## Vitis vinifera VIT_04s0008g05650 (Vesicle-associated membrane protein 711) [D7SUW1]

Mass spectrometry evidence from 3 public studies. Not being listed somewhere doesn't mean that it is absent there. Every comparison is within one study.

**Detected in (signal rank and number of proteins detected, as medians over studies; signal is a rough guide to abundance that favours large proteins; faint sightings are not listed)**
leaf petiole: no. 410 of 3900 (1 study)
leaf petiole (Vitis vinifera with Grapevine red blotch virus): no. 520 of 4000 (1 study)
berry skin (Vitis vinifera with Vitis labrusca): no. 570 of 820 (1 study)
leaf (Vitis vinifera with Grapevine red blotch virus): no. 2000 of 3000 (1 study)

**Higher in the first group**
post-veraison vs pre-veraison — berry mesocarp of Niagara Rosada grapevine — 2.2-fold (n=3)
post-veraison vs veraison — berry mesocarp of Niagara Rosada grapevine — 1.9-fold (n=3)